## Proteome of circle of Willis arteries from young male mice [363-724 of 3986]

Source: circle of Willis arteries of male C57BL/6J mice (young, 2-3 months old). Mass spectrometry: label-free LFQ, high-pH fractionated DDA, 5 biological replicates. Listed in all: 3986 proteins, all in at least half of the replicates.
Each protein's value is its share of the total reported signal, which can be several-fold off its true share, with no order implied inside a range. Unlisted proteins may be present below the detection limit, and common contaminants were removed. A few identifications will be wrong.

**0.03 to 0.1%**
gene	protein name
Abcb1a	ATP-dependent translocase ABCB1
Acadm	Medium-chain specific acyl-CoA dehydrogenase, mitochondrial
Acsf2	Medium-chain acyl-CoA ligase ACSF2, mitochondrial
Acsl1	Long-chain-fatty-acid--CoA ligase 1
Actr2	Actin-related protein 2
Actr3	Actin-related protein 3
Adh5	Alcohol dehydrogenase class-3
Ahcyl2	Putative adenosylhomocysteinase 3
Ahsg	Alpha-2-HS-glycoprotein
Akr1a1	Aldo-keto reductase family 1 member A1
Akr1b1	Aldo-keto reductase family 1 member B1
Aldh1a1	Aldehyde dehydrogenase 1A1
Aldh5a1	Succinate-semialdehyde dehydrogenase, mitochondrial
Anp32a	Acidic leucine-rich nuclear phosphoprotein 32 family member A
Ap2a2	AP-2 complex subunit alpha-2
Arl6ip5	PRA1 family protein 3
Arpc4	Actin-related protein 2/3 complex subunit 4
Atp5pf	ATP synthase peripheral stalk subunit F6, mitochondrial
Atp6v0d1	V-type proton ATPase subunit d 1
Atp6v1e1	V-type proton ATPase subunit E 1
Atp6v1h	V-type proton ATPase subunit H
Avp	Vasopressin-neurophysin 2-copeptin
Bdh1	D-beta-hydroxybutyrate dehydrogenase, mitochondrial
Bgn	Biglycan
Bsg	Basigin
Capg	Macrophage-capping protein
Capn2	Calpain-2 catalytic subunit
Capza2	F-actin-capping protein subunit alpha-2
Capzb	F-actin-capping protein subunit beta
Cct2	T-complex protein 1 subunit beta
Cct5	T-complex protein 1 subunit epsilon
Cct8	T-complex protein 1 subunit theta
Chmp4b	Charged multivesicular body protein 4b
Cltb	Clathrin light chain B
Cntn1	Contactin-1
Col6a3	Collagen, type VI, alpha 3
Coro1a	Coronin-1A
Cotl1	Coactosin-like protein
Cox6b1	Cytochrome c oxidase subunit 6B1
Crip2	Cysteine-rich protein 2
Decr1	2,4-dienoyl-CoA reductase [(3E)-enoyl-CoA-producing], mitochondrial
Dnm1l	Dynamin-1-like protein
Dpp4	Dipeptidyl peptidase 4
Eif4a1	Eukaryotic initiation factor 4A-I
Erlin2	Erlin-2
Esyt1	Extended synaptotagmin-1
Fasn	Fatty acid synthase
Fh	Fumarate hydratase, mitochondrial
Gdi1	Rab GDP dissociation inhibitor alpha
Gja1	Gap junction alpha-1 protein
Gng5	Guanine nucleotide-binding protein G(I)/G(S)/G(O) subunit gamma-5
Gsta4	Glutathione S-transferase A4
Gstp1/Gstp2	Glutathione S-transferase P 1
H1-1	Histone H1.1
Hibadh	3-hydroxyisobutyrate dehydrogenase, mitochondrial
Hnrnpa1	Heterogeneous nuclear ribonucleoprotein A1
Hnrnpab	Heterogeneous nuclear ribonucleoprotein A/B
Hnrnpul1	Heterogeneous nuclear ribonucleoprotein U-like protein 1
Hspb1	Heat shock protein beta-1
Ina	Alpha-internexin
Itgb1	Integrin beta-1
Kpnb1	Importin subunit beta-1
Lmnb2	Lamin-B2
Lmod1	Leiomodin-1
Lsamp	Limbic system-associated membrane protein
Map1b	Microtubule-associated protein 1B
Map6	Microtubule-associated protein 6
Mapt	Microtubule-associated protein tau
Me2	NAD-dependent malic enzyme, mitochondrial
Mog	Myelin-oligodendrocyte glycoprotein
Mt3	Metallothionein-3
Mtarc2	Mitochondrial amidoxime reducing component 2
Ncl	Nucleolin
Ndufa13	NADH dehydrogenase [ubiquinone] 1 alpha subcomplex subunit 13
Ndufa6	NADH dehydrogenase [ubiquinone] 1 alpha subcomplex subunit 6
Ndufb10	NADH dehydrogenase [ubiquinone] 1 beta subcomplex subunit 10
Ndufb11	NADH dehydrogenase [ubiquinone] 1 beta subcomplex subunit 11, mitochondrial
Ndufb3	NADH dehydrogenase [ubiquinone] 1 beta subcomplex subunit 3
Ndufs4	NADH dehydrogenase [ubiquinone] iron-sulfur protein 4, mitochondrial
Ndufs7	NADH dehydrogenase [ubiquinone] iron-sulfur protein 7, mitochondrial
Npm1	Nucleophosmin
Opa1	Dynamin-like GTPase OPA1, mitochondrial
Oxct1	Succinyl-CoA:3-ketoacid coenzyme A transferase 1, mitochondrial
Pacsin1	Protein kinase C and casein kinase substrate in neurons protein 1
Palld	Palladin
Park7	Parkinson disease protein 7 homolog
Pc	Pyruvate carboxylase, mitochondrial
Pccb	Propionyl-CoA carboxylase beta chain, mitochondrial
Pdlim1	PDZ and LIM domain protein 1
Pfkm	ATP-dependent 6-phosphofructokinase, muscle type
Phb1	Prohibitin 1
Phb2	Prohibitin-2
Pllp	Plasmolipin
Pnpla6	Patatin-like phospholipase domain-containing protein 6
Ppp3ca	Protein phosphatase 3 catalytic subunit alpha
Prkacb	cAMP-dependent protein kinase catalytic subunit beta
Pura	Transcriptional activator protein Pur-alpha
Pygb	Glycogen phosphorylase, brain form
Rab10	Ras-related protein Rab-10
Rab11fip1	Rab11 family-interacting protein 1
Rab2a	Ras-related protein Rab-2A
Rab5c	Ras-related protein Rab-5C
Ran	GTP-binding nuclear protein Ran
Rbp1	Retinol-binding protein 1
Reep5	Receptor expression-enhancing protein
Rhoa	Transforming protein RhoA
Rpl13	Large ribosomal subunit protein eL13
Rpl18	Large ribosomal subunit protein eL18
Rpl23a	Large ribosomal subunit protein uL23
Rpl27a	Large ribosomal subunit protein uL15
Rpl3	Large ribosomal subunit protein uL3
Rpl30	Large ribosomal subunit protein eL30
Rpl7	Large ribosomal subunit protein uL30
Rplp0	Large ribosomal subunit protein uL10
Rpn1	Dolichyl-diphosphooligosaccharide--protein glycosyltransferase subunit 1
Rpn2	Dolichyl-diphosphooligosaccharide--protein glycosyltransferase subunit 2
Rps20	Small ribosomal subunit protein uS10
Rps25	Small ribosomal subunit protein eS25
Rps28	Small ribosomal subunit protein eS28
Rps3	Small ribosomal subunit protein uS3
Rps3a	Small ribosomal subunit protein eS1
Rps4x	Small ribosomal subunit protein eS4
Rtn4	Reticulon-4
S100a10	Protein S100-A10
Septin11	Septin-11
Septin5	Septin
Serpina3k	Serine protease inhibitor A3K
Sfxn3	Sideroflexin-3
Slc25a1	Tricarboxylate transport protein, mitochondrial
Slc2a1	Solute carrier family 2, facilitated glucose transporter member 1
Slc6a11	Sodium- and chloride-dependent GABA transporter 3
Slc6a13	Sodium- and chloride-dependent GABA transporter 2
Snd1	Staphylococcal nuclease domain-containing protein 1
Snrpd1	Small nuclear ribonucleoprotein Sm D1
Sod2	Superoxide dismutase [Mn], mitochondrial
Sorbs1	Sorbin and SH3 domain-containing protein 1
Srsf1	Serine/arginine-rich splicing factor 1
Suclg1	Succinate--CoA ligase [ADP/GDP-forming] subunit alpha, mitochondrial
Syn2	Synapsin-2
Syngr3	Synaptogyrin-3
Sypl1	Synaptophysin like 1
Tbc1d9b	TBC1 domain family member 9B
Tmed5	Transmembrane emp24 domain-containing protein 5
Tpm3-rs7	Tropomyosin 3, related sequence 7
Tubb4a	Tubulin beta-4A chain
Txn	Thioredoxin
Ube2m	NEDD8-conjugating enzyme Ubc12
Ube2v1	Ubiquitin-conjugating enzyme E2 variant 1
Uqcr10	Cytochrome b-c1 complex subunit 9
Uqcrh	Cytochrome b-c1 complex subunit 6, mitochondrial
Vat1	Synaptic vesicle membrane protein VAT-1 homolog
Vat1l	Synaptic vesicle membrane protein VAT-1 homolog-like
Vsnl1	Visinin-like protein 1
Washc4	WASH complex subunit 4
Wdr37	WD repeat-containing protein 37
Ykt6	Synaptobrevin homolog YKT6

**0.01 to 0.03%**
gene name	protein
Abhd14b	Putative protein-lysine deacylase ABHD14B
Abhd6	Monoacylglycerol lipase ABHD6
Acaa1a/Acaa1b	3-ketoacyl-CoA thiolase A, peroxisomal
Acadsb	Short/branched chain specific acyl-CoA dehydrogenase, mitochondrial
Ahcy	Adenosylhomocysteinase
Akr1b10	aldose reductase
Aldh1a2	Retinal dehydrogenase 2
Aldh7a1	Alpha-aminoadipic semialdehyde dehydrogenase
Ank2	Ankyrin 2, brain
Anxa1	Annexin A1
Anxa3	Annexin A3
Anxa7	Annexin A7
Ap2m1	AP-2 complex subunit mu
Ap2s1	AP-2 complex subunit sigma
Aqp4	Aquaporin-4
Arl8b	ADP-ribosylation factor-like protein 8B
Arpc2	Actin-related protein 2/3 complex subunit 2
Atic	Bifunctional purine biosynthesis protein ATIC
Atp2b1	Plasma membrane calcium-transporting ATPase 1
Atp2b4	Plasma membrane calcium-transporting ATPase 4
Atp5mk	ATP synthase F(0) complex subunit k, mitochondrial
Bcas1	Breast carcinoma-amplified sequence 1 homolog
Blvrb	Flavin reductase (NADPH)
Bzw1	eIF5-mimic protein 2
Calb2	Calretinin
Calu	Calumenin
Camk2a	Calcium/calmodulin-dependent protein kinase type II subunit alpha
Cand1	Cullin-associated NEDD8-dissociated protein 1
Cat	Catalase
Cavin2	Caveolae-associated protein 2
Cavin3	Caveolae-associated protein 3
Cct3	T-complex protein 1 subunit gamma
Cct4	T-complex protein 1 subunit delta
Cct6a	T-complex protein 1 subunit zeta
Cct7	T-complex protein 1 subunit eta
Cdc42bpa	Serine/threonine-protein kinase MRCK alpha
Cds2	Phosphatidate cytidylyltransferase 2
Ces1d	Carboxylesterase 1D
Ckap4	Cytoskeleton-associated protein 4
Cldn11	Claudin-11
Clic4	Chloride intracellular channel protein 4
Col12a1	Collagen alpha-1(XII) chain
Coro1c	Coronin-1C
Cox7a2	Cytochrome c oxidase subunit 7A2, mitochondrial
Cox7c	Cytochrome c oxidase subunit 7C, mitochondrial
Cpne6	Copine-6
Cpt1a	Carnitine O-palmitoyltransferase 1, liver isoform
Crmp1	Dihydropyrimidinase-related protein 1
Cstb	Cystatin-B
Ctnna1	Catenin alpha-1
Ctsb	Cathepsin B
Ctsd	Cathepsin D
Cul3	Cullin-3
Dad1	Dolichyl-diphosphooligosaccharide--protein glycosyltransferase subunit DAD1
Dars1	Aspartate--tRNA ligase, cytoplasmic
Ddah2	Putative hydrolase DDAH2
Ddost	Dolichyl-diphosphooligosaccharide--protein glycosyltransferase 48 kDa subunit
Ddx5	Probable ATP-dependent RNA helicase DDX5
Dhx9	ATP-dependent RNA helicase A
Dnpep	Aspartyl aminopeptidase
Eef1a2	Elongation factor 1-alpha 2
Epb41l3	Erythrocyte membrane protein band 4.1 like 3
Etfdh	Electron transfer flavoprotein-ubiquinone oxidoreductase, mitochondrial
Fga	Fibrinogen alpha chain
Fgb	Fibrinogen beta chain
Fgg	Fibrinogen gamma chain
Fhl1	Four and a half LIM domains protein 1
Fkbp1a	Peptidyl-prolyl cis-trans isomerase FKBP1A
Fkbp2	Peptidyl-prolyl cis-trans isomerase FKBP2
Flnb	Filamin-B
Ganab	Neutral alpha-glucosidase AB
Gc	Vitamin D-binding protein
Glo1	Lactoylglutathione lyase
Gna11	Guanine nucleotide-binding protein subunit alpha-11
Gnas	Guanine nucleotide-binding protein G(s) subunit alpha isoforms XLas
Gpd2	Glycerol-3-phosphate dehydrogenase, mitochondrial
Gpm6b	Neuronal membrane glycoprotein M6-b
Gsn	Gelsolin
Gstk1	Glutathione S-transferase kappa 1
Hint1	Adenosine 5'-monophosphoramidase HINT1
Hmgb1	High mobility group protein B1
Hmgn2	Non-histone chromosomal protein HMG-17
Hnrnpm	Heterogeneous nuclear ribonucleoprotein M
Hp1bp3	Heterochromatin protein 1-binding protein 3
Hsd17b11	Estradiol 17-beta-dehydrogenase 11
Hspa12a	Heat shock 70 kDa protein 12A
Hspa4	Heat shock 70 kDa protein 4
Hyou1	Hypoxia up-regulated protein 1
Iars2	Isoleucine--tRNA ligase, mitochondrial
Idh3b	Isocitrate dehydrogenase
Igsf8	Immunoglobulin superfamily member 8
Lin7c	Protein lin-7 homolog C
Lonp1	Lon protease homolog, mitochondrial
Ltbp4	Latent-transforming growth factor beta-binding protein 4
Ly6h	Lymphocyte antigen 6H
Mag	Myelin-associated glycoprotein
Map4	Microtubule-associated protein 4
Mapre3	Microtubule-associated protein RP/EB family member 3
Mcam	Cell surface glycoprotein MUC18
Mccc1	Methylcrotonoyl-CoA carboxylase subunit alpha, mitochondrial
Mecp2	Methyl-CpG-binding protein 2
Mtch2	Mitochondrial carrier homolog 2
Mustn1	Musculoskeletal embryonic nuclear protein 1
Myh10	Myosin-10
Myo1d	Unconventional myosin-Id
Napb	Beta-soluble NSF attachment protein
Ndrg2	Protein NDRG2
Ndufa2	NADH dehydrogenase [ubiquinone] 1 alpha subcomplex subunit 2
Ndufa5	NADH dehydrogenase [ubiquinone] 1 alpha subcomplex subunit 5
Ndufs2	NADH dehydrogenase [ubiquinone] iron-sulfur protein 2, mitochondrial
Ndufs5	NADH dehydrogenase [ubiquinone] iron-sulfur protein 5
Ndufs8	NADH dehydrogenase [ubiquinone] iron-sulfur protein 8, mitochondrial
Ndufv1	NADH dehydrogenase [ubiquinone] flavoprotein 1, mitochondrial
Ndufv2	NADH dehydrogenase [ubiquinone] flavoprotein 2, mitochondrial
Negr1	Neuronal growth regulator 1
Nptn	Neuroplastin
Nsfl1c	NSFL1 cofactor p47
Nup205	Nucleoporin 205
Oat	Ornithine aminotransferase, mitochondrial
Pacsin2	Protein kinase C and casein kinase substrate in neurons protein 2
Palm	Paralemmin-1
Pals2	Protein PALS2
Parva	Alpha-parvin
Pcbp2	Poly(rC)-binding protein 2
Pcca	Propionyl-CoA carboxylase alpha chain, mitochondrial
Pdia4	Protein disulfide-isomerase A4
Pdia6	Protein disulfide-isomerase A6
Pdxk	Pyridoxal kinase
Pi4ka	Phosphatidylinositol 4-kinase alpha
Ppp1r12b	Protein phosphatase 1 regulatory subunit 12B
Ppp1r14a	Protein phosphatase 1 regulatory subunit 14A
Ppp1r7	Protein phosphatase 1 regulatory subunit 7
Ppp2cb	Serine/threonine-protein phosphatase 2A catalytic subunit beta isoform
Ppp3r1	Calcineurin subunit B type 1
Prkcsh	Glucosidase 2 subunit beta
Prx	Periaxin
Psap	Prosaposin
Psma1	Proteasome subunit alpha type-1
Psma2	Proteasome subunit alpha type-2
Psma6	Proteasome subunit alpha type-6
Psmb4	Proteasome subunit beta type-4
Psme2	Proteasome activator complex subunit 2
Rab7a	Ras-related protein Rab-7a
Rabep1	Rab GTPase-binding effector protein 1
Rala	Ras-related protein Ral-A
Rftn1	Raftlin
Rhob	Rho-related GTP-binding protein RhoB
Rnh1	Ribonuclease inhibitor
Rpl10a	Large ribosomal subunit protein uL1
Rpl12	Large ribosomal subunit protein uL11
Rpl13a	Large ribosomal subunit protein uL13
Rpl15	Large ribosomal subunit protein eL15
Rpl23	Large ribosomal subunit protein uL14
Rpl24	Large ribosomal subunit protein eL24
Rpl26	Large ribosomal subunit protein uL24
Rpl28	Large ribosomal subunit protein eL28
Rpl29	Large ribosomal subunit protein eL29
Rpl35	Large ribosomal subunit protein uL29
Rpl4	Large ribosomal subunit protein uL4
Rpl5	Large ribosomal subunit protein uL18
Rpl6	Large ribosomal subunit protein eL6
Rpl7a	Large ribosomal subunit protein eL8
Rpl8	Large ribosomal subunit protein uL2
Rplp1	Large ribosomal subunit protein P1
Rps10	
Rps13	Small ribosomal subunit protein uS15
Rps14	Small ribosomal subunit protein uS11
Rps2	Small ribosomal subunit protein uS5
Rps27	Small ribosomal subunit protein eS27
Rps6	Small ribosomal subunit protein eS6
Rrbp1	Ribosome-binding protein 1
Rsu1	Ras suppressor protein 1
S100a11	Protein S100-A11
Sacm1l	Phosphatidylinositol-3-phosphatase SAC1
Sec22b	Vesicle-trafficking protein SEC22b
Sec63	Translocation protein SEC63 homolog
Septin2	Septin-2
Serbp1	SERPINE1 mRNA-binding protein 1
Serpinb6	Serpin B6
Serpinh1	Serpin H1
Sh3bgrl	Adapter Sh3bgrl
Sirt2	NAD-dependent protein deacetylase sirtuin-2
Slc22a8	Organic anion transporter 3
Slc25a13	Electrogenic aspartate/glutamate antiporter SLC25A13, mitochondrial
Slc6a12	Sodium- and chloride-dependent betaine transporter
Sncg	Gamma-synuclein
Sptbn4	Spectrin beta chain
Sqor	Sulfide:quinone oxidoreductase, mitochondrial
Srsf3	Serine/arginine-rich splicing factor 3
Srsf7	Serine/arginine-rich splicing factor 7
Stip1	Stress-induced-phosphoprotein 1
Stx1a	Syntaxin-1A
Taldo1	Transaldolase
Tgm2	Protein-glutamine gamma-glutamyltransferase 2
Tjp1	Zona occludens protein 1
Tmed10	Transmembrane emp24 domain-containing protein 10
Tmod2	Tropomodulin-2
Tmpo	Lamina-associated polypeptide 2, isoforms alpha/zeta
Tor1aip1	Torsin-1A-interacting protein 1
Tubb3	Tubulin beta-3 chain
Ubxn1	UBX domain-containing protein 1
Usp5	Ubiquitin carboxyl-terminal hydrolase 5
Vps52	Vacuolar protein sorting-associated protein 52 homolog
Wdfy3	WD repeat and FYVE domain-containing protein 3
Wdr11	WD repeat-containing protein 11
Yars	Tyrosine--tRNA ligase